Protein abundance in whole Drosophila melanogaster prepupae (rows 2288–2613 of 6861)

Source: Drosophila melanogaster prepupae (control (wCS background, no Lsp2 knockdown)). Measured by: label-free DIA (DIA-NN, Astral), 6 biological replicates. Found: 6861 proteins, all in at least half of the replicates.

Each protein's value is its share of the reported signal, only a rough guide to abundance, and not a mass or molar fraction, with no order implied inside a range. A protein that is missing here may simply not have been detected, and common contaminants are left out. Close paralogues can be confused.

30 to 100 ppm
gene	accession	name
AAF47782	B7Z0B2	Uncharacterized protein, isoform E
ABCB7	Q7KVB1	Iron-sulfur clusters transporter ABCB7, mitochondrial
Acn	Q9VJ12	Acinus, isoform A
ACSL1	E2QCY2	Long-chain-fatty-acid--CoA ligase
AIMP3	Q8MKK1	AaRS-interacting multifunctional protein 3
Alp5	Q9VDG4	Alkaline phosphatase
Ank2	M9MRX4	Ankyrin 2, isoform U
anon-37B-2	Q9VJ11	Calcium load-activated calcium channel
anon-WO0140519.48	Q9VFN5	10 kDa heat shock protein, mitochondrial
AP-1sigma	Q9VCF4	AP complex subunit sigma
AP-2sigma	Q9VDC3	AP complex subunit sigma
Atg18a	M9PEY7	Autophagy-related 18a, isoform E
Atg2	Q9VZX7	Autophagy-related protein 2
Atg9	Q7JQL5	Autophagy-related protein 9
bchs	Q9VML2	Blue cheese
blanks	Q9VRL8	Blanks
brat	Q8MQJ9	Protein brain tumor
c12.2	Q9W347	C12.2, isoform A
Calx	A0A0B4K6E2	Na/Ca-exchange protein, isoform G
CaMKI	Q7JMV3	Calcium/calmodulin dependent protein kinase I
Cbp20	Q9V3L6	Nuclear cap-binding protein subunit 2
CG12562	Q9VP02	Aldose 1-epimerase
CG14261	A0A0B4LHR8	Uncharacterized protein, isoform G
CG17683	Q8SYS7	Probable cytosolic Fe-S cluster assembly factor CG17683
CG18546	Q86B99	Uncharacterized protein, isoform B
CG2811	Q9W0Y2	Putative gamma-glutamylcyclotransferase CG2811
CG4928	Q9Y115	UNC93-like protein
CG5532	Q9W1K0	Transmembrane protein 14 homolog
CG7397	Q9VEF9	Uncharacterized protein, isoform E
CG8230	Q7KNA0	Dymeclin
CG8635	Q7JWR9	Zinc finger CCCH domain-containing protein 15 homolog
CG8858	Q9V677	Proteasome-associated protein ECM29 homolog
Cht2	Q9W092	Probable chitinase 2
Cht5	Q9VFR3	Chitinase 5
cindr	A0A0B4KI34	CIN85 and CD2AP related, isoform J
cmb	Q9VU76	Combover, isoform A
Cnot4	M9PB92	CCR4-NOT transcription complex subunit 4, isoform K
Cp190	Q24478	Centrosome-associated zinc finger protein Cp190
Cpr65Ea	Q9VS12	Cuticular protein 65Ea
CROT	Q9VB02	Carnitine O-octanoyltransferase, isoform A
Cse1	Q9XZU1	Exportin-2
CSN6	Q9VCY3	COP9 signalosome complex subunit 6
CSN8	Q7KTH8	COP9 signalosome complex subunit 8
CT21241	Q9VWZ7	FI21454p1
Cul4	Q5BI50	Cullin 4, isoform A
Cyp4d14	O46051	Probable cytochrome P450 4d14
Cyp4e3	Q9VL92	Cytochrome P450 4e3
Cypl	Q9W0Q2	Peptidyl-prolyl cis-trans isomerase
D1	P22058	Chromosomal protein D1
Decay	Q9VET9	AT03047p
Dhdds	Q9W3M6	Alkyl transferase
Dhx15	Q7K3M5	ATP-dependent RNA helicase DHX15 homolog
Dmel\CG10286	Q9VI15	GH12023p
Dmel\CG11309	Q9VP51	LD40450p
Dmel\CG11414	Q9W149	RING-type E3 ubiquitin transferase
Dmel\CG12237	Q9VWF0	LP01149p
Dmel\CG1227	Q9VI84	non-specific serine/threonine protein kinase
Dmel\CG12773	M9PDG9	Solute carrier family 12 member 8
Dmel\CG12811	Q9VH37	IP06524p
Dmel\CG13126	Q9VL60	RE01590p
Dmel\CG13667	Q9VSJ5	NADPH-dependent diflavin oxidoreductase 1
Dmel\CG16787	Q9W1F2	FI07217p
Dmel\CG17712	Q9Y153	BcDNA.GH03377
Dmel\CG1983	Q9VA97	Pyridoxal phosphate homeostasis protein
Dmel\CG33995	Q2MGK7	GEO13330p1
Dmel\CG4291	Q9VPU4	FI17537p1
Dmel\CG5346	Q9VCZ2	FI07970p
Dmel\CG5506	Q9VVM2	LP12049p
Dmel\CG5510	Q9VCC2	RE50040p
Dmel\CG7011	Q9VUM3	Endoplasmic reticulum-Golgi intermediate compartment protein 3
Dmel\CG7182	Q9VSI1	LD21269p
Dmel\CG7378	A8JUQ2	Dual specificity protein phosphatase
Dmel\CG7382	Q9VMR0	Mitochondrial import inner membrane translocase subunit Tim21
Dmel\CG7656	Q9VUR4	FI11905p
Dmel\CG7737	A0A0B4LET0	Uncharacterized protein, isoform B
Dmel\CG8086	M9PF71	Uncharacterized protein, isoform O
Dmel\CG8441	Q7K1V1	LD38910p
Dmel\CG9752	Q9W2I2	Queuosine 5'-phosphate N-glycosylase/hydrolase
Dmel\CG9837	E1JIF5	Uncharacterized protein, isoform D
Dref	Q94883	DNA replication-related element factor, isoform A
e	Q9VDC6	Beta-alanyl-bioamine nonribosomal peptide synthetase ebony
E(z)	P42124	Histone-lysine N-methyltransferase E(z)
EG:63B12.11	Q9W551	GEO02601p1
Ent2	Q9VMB6	Equilibrative nucleoside transporter 2, isoform A
Est-P	P18167	Esterase P
Faa	Q9VZI8	Fumarylacetoacetase
Fak	B7YZL9	Focal adhesion kinase, isoform D
Fam114A	Q9VF39	FI01459p
fat-spondin	Q7KN04	Spondin-1
Fbl6	Q494G8	F-box and leucine-rich repeat protein 6, isoform A
fdl	Q8WSF3	Probable beta-hexosaminidase fdl
Fen1	Q7K7A9	Flap endonuclease 1
Fmo-1	Q9W1E9	Flavin-containing monooxygenase
fog	P40795	Protein folded gastrulation
Fpps	Q7KN61	Farnesyl pyrophosphate synthase
fws	Q9VJD3	Conserved oligomeric Golgi complex subunit 5
galectin	M9NCX9	Galectin
Gbs-76A	Q9VVY3	Glycogen-binding subunit 76A
gig	Q9VW83	Gigas, isoform B
GILT3	Q9VCK2	GILT-like protein 3
Gint3	Q7K0S5	GDI interacting protein 3, isoform B
Glg1	M9PIG4	Golgi complex-localized glycoprotein 1, isoform B
Gmer	Q9W1X8	Probable GDP-L-fucose synthase
Gmppa	Q8SXU3	Mannose-1-phosphate guanylyltransferase regulatory subunit alpha
Grx5	Q8SXQ5	Glutaredoxin-related protein 5, mitochondrial
Hacl	Q7K3B7	2-hydroxyacyl-CoA lyase
Heatr1	Q9VM75	HEAT repeat-containing protein 1 homolog
Hex-C	Q7JYW9	Phosphotransferase
Hgd	Q9VKJ0	Homogentisate 1,2-dioxygenase
hook	Q24185	Protein hook
how	O01367	Protein held out wings
Invadolysin	Q9VH19	Leishmanolysin-like peptidase
JIL-1	Q9V3I5	Chromosomal serine/threonine-protein kinase JIL-1
Ktl	Q9VDH3	GH08630p
l(3)neo7	Q9W087	U6 snRNA-associated Sm-like protein LSm8
Lamtor5	O96824	Late endosomal/lysosomal adaptor and MAPK and MTOR activator 5
larp	Q9VAW5	La-related protein 1
Lcp65Aa	P91940	Lcp65Aa
lds	P34739	Transcription termination factor 2
LKRSDH	Q9VLX0	Lysine ketoglutarate reductase/saccharopine dehydrogenase, isoform A
MCU	Q8IQ70	Calcium uniporter protein, mitochondrial
mib2	Q9VJ14	RING-type E3 ubiquitin transferase
Mipp1	Q9VV72	Multiple inositol polyphosphate phosphatase 1
mop	Q9VUH6	Myopic
mora	Q9VCC0	Cysteine and histidine-rich domain-containing protein morgana
mRpL14	Q9W4Z2	Large ribosomal subunit protein uL14m
mRpL45	Q9VCX3	Large ribosomal subunit protein mL45
mRpS17	Q9W199	GEO07594p1
mRRF1	Q9VSW4	Ribosome-recycling factor, mitochondrial
mthl3	Q9V818	Probable G-protein coupled receptor Mth-like 3
nahoda	Q9W1X5	GH04942p
Naprt	Q9VQX4	Nicotinate phosphoribosyltransferase
ND-MNLL	Q9W3N7	NADH dehydrogenase [ubiquinone] 1 beta subcomplex subunit 1
Ndc1	Q9VCG4	Nucleoporin Ndc1
nocte	M9PE74	No circadian temperature entrainment, isoform D
or	Q9W1E8	Adaptor protein complex AP-3 small chain sigma3
Orcokinin	Q9W1F8	GEO08248p1
p38c	P83100	Putative mitogen-activated protein kinase 14C
Paf-AHalpha	Q9VXP4	Platelet-activating factor acetylhydrolase IB subunit beta homolog
Pcmt	Q27869	Protein-L-isoaspartate(D-aspartate) O-methyltransferase
Pfdn6	Q9VW56	Probable prefoldin subunit 6
PH4alphaPV	Q8T5S8	procollagen-proline 4-dioxygenase
Phyhd1	Q9VGY8	Phytanoyl-CoA dioxygenase domain-containing protein 1 homolog
PIG-S	Q9VC10	Phosphatidylinositol glycan anchor biosynthesis class S
PIG-T	Q9W3G0	Phosphatidylinositol glycan anchor biosynthesis class T
PIP4K	Q8SXX1	Phosphatidylinositol 5-phosphate 4-kinase, isoform A
Pkn	A0A0B4LFX2	protein kinase C
polo	P52304	Serine/threonine-protein kinase polo
Polr1G	Q7KQM8	Uncharacterized protein, isoform D
Polr2B	P08266	DNA-directed RNA polymerase II subunit RPB2
Pp4-19C	O76932	Serine/threonine-protein phosphatase 4 catalytic subunit
Ppcs	E2QD26	Phosphopantothenoylcysteine synthetase, isoform C
PpD3	Q9VH81	protein-serine/threonine phosphatase
prod	Q7JNE1	Regulatory protein zeste
Prp5	Q9VXW2	ATP-dependent RNA helicase
qm	Q9VS54	Quemao, isoform A
Rap2l	O96692	small monomeric GTPase
Rbf2	Q9VF04	RE32990p
Rcd1	A0A0B4KF25	Reduction in Cnn dots 1, isoform E
RpS15Ab	Q7KR04	Small ribosomal subunit protein uS8B
Rsod	Q9VA99	superoxide dismutase
sals	Q58CJ5	GH01093p
sas	Q04164	Putative epidermal cell surface receptor
Sat	Q8MRT7	SD26038p
Sec24AB	A0A0B4LEK8	Secretory 24AB, isoform C
Septin1	P42207	Septin-1
Sgs5	P07701	Salivary glue protein Sgs-5
shg	Q24298	DE-cadherin
Sik3	A1ZBC4	non-specific serine/threonine protein kinase
Smox	O96660	Mothers against decapentaplegic homolog
SPARC	O97365	BM-40
spen	Q8SX83	Protein split ends
SPoCk	A0A4D6K506	Calcium-transporting ATPase
Srx	Q9VX10	Sulfiredoxin
stai	Q9GQR5	RH02809p
sun	Q9VXN2	Protein stunted
sxc	Q7KJA9	protein O-GlcNAc transferase
tbrd-1	Q9VCG6	IP14417p1
TfIIS	P20232	Transcription elongation factor S-II
Timmdc1	P81928	Complex I assembly factor TIMMDC1, mitochondrial
tobi	Q9VBR6	RE74917p
U2af50	Q24562	Splicing factor U2AF 50 kDa subunit
Ubc4	P52486	Ubiquitin-conjugating enzyme E2-22 kDa
Ubqn	Q9VWD9	Ubiquilin-like protein
Uck	B7Z0P8	uridine/cytidine kinase
Ufd1	Q9VTF9	Ubiquitin fusion degradation protein 1 homolog
Ugt37D1	Q9VJH8	FI03416p
vir-1	Q8SXD5	GH02216p
vkg	Q9VMV5	Viking, isoform A
Vps37B	Q9VN88	LD45836p
yps	Q95RE4	LD37574p

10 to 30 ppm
gene name	accession	description
Ack-like	Q9I7F7	Activated Cdc42 kinase-like
Acox57D-p	Q9W2G9	Acyl-coenzyme A oxidase
Acsx3	Q9VDU1	Luciferin 4-monooxygenase
Adgf-A	Q9VVK5	adenosine deaminase
Alg11	Q9VP06	GDP-Man:Man(3)GlcNAc(2)-PP-Dol alpha-1,2-mannosyltransferase
anon-WO0118547.367	Q9VNF5	3-oxoacyl-[acyl-carrier-protein] synthase
Aps	Q7JVG2	diphosphoinositol-polyphosphate diphosphatase
Arp10	Q9VWE8	Actin-related protein 10, isoform A
Atat	Q9VSY4	Alpha-tubulin N-acetyltransferase 1
Atg8a	Q9W2S2	Autophagy-related 8a, isoform A
Bap55	Q7K012	Brahma associated protein 55kD
BEST:LD19244	Q9VID9	Uncharacterized protein, isoform B
BEST:LD34564	Q9W1S1	Aminopeptidase
ca	Q9VAG5	Claret, isoform A
caz	Q27294	RNA-binding protein cabeza
Cdc5	Q9W0R0	Cell division cycle 5, isoform A
CG10162	Q9VV61	Tr-type G domain-containing protein
CG17633	Q9VL86	Zinc carboxypeptidase A 1
CG17740	A1Z8W6	Spondin-1
CG4953	Q95TN1	Probable trafficking protein particle complex subunit 13 homolog
CG5021	Q8IQC1	Uncharacterized Golgi apparatus membrane protein-like protein CG5021
CG8303	A1ZAI3	Putative fatty acyl-CoA reductase CG8303
CSN5	Q9XZ58	COP9 signalosome complex subunit 5
ct	M9NEA5	Homeobox protein cut-like
CT16527	Q9VPZ5	GH04232p
Cyp4d2	Q27589	Cytochrome P450 4d2
DCTN3-p24	Q9W1V8	CG9893 protein
Dmel\CG14102	Q9VW38	Uncharacterized protein
Dmel\CG14483	Q4QPR8	GEO10187p1
Dmel\CG17121	Q9VCR9	RH48101p
Dmel\CG17292	Q7K3Z8	GH01208p
Dmel\CG3907	Q6IDE2	GH07226p
Dmel\CG42371	B7YZZ0	GH19557p
Dmel\CG5131	Q9VJD0	Mitochondrial inner membrane protease ATP23
Dmel\CG5323	Q7JVK8	GEO08987p1
Dmel\CG6607	Q9VC66	AT25567p
Dmel\CG7133	Q9VNW1	DnaJ homolog subfamily B member 9
Dmel\CG7536	Q9VWZ2	LD30826p
Dmel\CG7768	Q7K2I4	Peptidyl-prolyl cis-trans isomerase
Dmel\CG7800	Q9VHV3	FI02011p
Dmel\CG7900	Q9VHV9	Amidase domain-containing protein
Dmel\CG8927	Q9VEY0	Uncharacterized protein, isoform C
Dmel\CG9135	Q9VMI5	CG9135 protein
Dmel\CG9399	Q9VHB1	Mitochondrial pyruvate carrier
Dmel\CG9641	Q8IPZ5	Uncharacterized protein, isoform B
Dmel\CG9664	M9NEQ1	Uncharacterized protein, isoform D
Dmel\CG9993	Q9W2R1	Uncharacterized protein
DmP29	Q9W0X3	LD24657p
DNAlig1	Q9W1H4	DNA ligase 1
Dpm3	Q2PDR0	Dolichol-phosphate mannosyltransferase subunit 3
Dredd	Q8IRY7	Caspase-8
DS05899.7	M9MSI4	Uncharacterized protein, isoform B
ea	P13582	Serine protease ea
eIF2Bdelta	Q0E8X6	Translation initiation factor eIF2B subunit delta
eIF2Bgamma	A1ZA22	Translation initiation factor eIF2B subunit gamma
Elp5	Q24050	Elongator complex protein 5
emp	Q9W0X0	Epithelial membrane protein, isoform E
FAM21	A1ZBW7	WASH complex subunit 2
Fis1	B7YZT2	Mitochondrial fission 1 protein
flw	Q8T0U6	Serine/threonine-protein phosphatase
Fmo-2	Q7K3U4	Flavin-containing monooxygenase
fmt	Q9VRV1	Fiery mountain, isoform B
Fur1	P30430	Furin-like protease 1, isoform 1-CRR
GAPcenA	A8JNN5	GTPase activating protein and centrosome-associated, isoform B
garz	A0A0B4K7N0	Gartenzwerg, isoform C
Gfat1	A8Y596	glutamine--fructose-6-phosphate transaminase (isomerizing)
GLS	A0A0B4LF95	glutaminase
GNBP3	Q9NHA8	Gram-negative bacteria-binding protein 3
Gnpat	A0A0B4KHK0	Dihydroxyacetone phosphate acyltransferase
gry	Q8IRE3	Trafficking protein particle complex subunit 11
GstD10	Q9VGA1	Glutathione S transferase D10, isoform A
Hap40	Q9VXR6	GH09650p
hng1	Q9W2K3	CG9437 protein
ImpL2	Q09024	Neural/ectodermal development factor IMP-L2
Jhbp7	Q9VBV4	Juvenile hormone binding protein 7
Klp10A	Q960Z0	Kinesin-like protein Klp10A
Klp98A	Q9VB25	Kinesin-like protein Klp98A
l(2)09851	Q8SYL1	Glutamate-rich WD repeat-containing protein 1
l(2)k14505	Q9VID7	Lethal (2) k14505, isoform A
Lasp	Q8I7C3	LIM and SH3 domain protein Lasp
Lcp65Ad	P91939	Cuticle protein LCP65Ad
LSm3	Q8IMX8	U6 snRNA-associated Sm-like protein LSm3
MAN1	Q7JRE4	Inner nuclear membrane protein Man1
Mms19	Q95U54	MMS19 nucleotide excision repair protein
mnb	P49657	Serine/threonine-protein kinase minibrain
mRpL28	Q9VMX0	Large ribosomal subunit protein bL28m
mRpS9	Q8SXF0	Mitochondrial ribosomal protein S9
Ndae1	M9PB59	Anion exchange protein
nito	Q7KMJ6	RNA-binding protein spenito
Non3	Q9VEB3	Ribosome production factor 2 homolog
nsl1	A0A0B4K663	Non-specific lethal 1, isoform N
Nuak	A0A0B4KFP5	Nuak1 ortholog, isoform I
Nup58	Q9VDV3	Nuclear pore complex protein Nup58
Oatp74D	Q9VVH9	Solute carrier organic anion transporter family member 74D
Obp19d	P54192	General odorant-binding protein 19d
pav	Q9VZF5	Kinesin-like protein
Pgant5	Q6WV17	Polypeptide N-acetylgalactosaminyltransferase 5
PhKgamma	Q9I7D0	phosphorylase kinase
Pkcdelta	Q9VYN1	Protein kinase C delta, isoform E
Polr1B	P20028	DNA-directed RNA polymerase I subunit RPA2
Polr2E	Q7JZF5	RPB5 homolog
Polr3C	Q9VG60	DNA-directed RNA polymerase III subunit RPC3
pr	P48611	6-pyruvoyl tetrahydrobiopterin synthase
Pten	Q7KMQ6	Phosphatidylinositol 3,4,5-trisphosphate 3-phosphatase and dual-specificity protein phosphatase PTEN
qkr58E-1	Q9W255	Quaking related 58E-1, isoform D
Rab14	O18336	Ras-related protein Rab-14
Rat1	Q9VM71	5'-3' exoribonuclease 2 homolog
Rfc37	Q9VX15	Replication factor C subunit 2
RfC38	Q9U9Q1	Replication factor C 38kD subunit, isoform A
rg	X2JAH8	Rugose, isoform Q
Rip11	X2JL40	Rab11 interacting protein, isoform A
RnrL	P48591	Ribonucleoside-diphosphate reductase large subunit
Rsf1	Q24491	RNA-binding protein Rsf1
slmb	A0A0B4KHK1	Supernumerary limbs, isoform B
smid	Q9VS62	Smallminded protein
Snap29	Q9W1I8	LD03592p
snRNP-U1-70K	P17133	U1 small nuclear ribonucleoprotein 70 kDa
Stim	P83094	Stromal interaction molecule homolog
Su(var)2-HP2	A1Z9S6	Su(Var)2-HP2, isoform A
SuUR	Q9VTE2	Protein suppressor of underreplication
Suv3	Q9VN03	ATP-dependent RNA helicase SUV3 homolog, mitochondrial
Syt1	P21521	Synaptotagmin 1
Tango5	Q9W2S1	FI17817p1
Tcs6	E1JIY8	L antigen family member 3
Tdrd3	Q9VUH8	Survival of motor neuron-related-splicing factor 30
Tmem70	Q95SS8	Transmembrane protein 70 homolog, mitochondrial
Top1	M9NDX3	DNA topoisomerase I
Trmt61	Q9VBH7	tRNA (adenine(58)-N(1))-methyltransferase catalytic subunit TRMT61A
Ttc1	Q9VEV3	Tetratricopeptide repeat protein 1
Ugt302C1	Q9VGT3	GM04645p
Ugt37C1	Q7K7B0	EG:EG0003.4 protein
unc-104	A0A0B4K7D4	Kinesin-like protein unc-104
Vps24	Q9VN02	Charged multivesicular body protein 3
wuho	Q9W415	tRNA (guanine-N(7)-)-methyltransferase non-catalytic subunit wuho
x16	Q9V3V0	Serine/arginine-rich splicing factor x16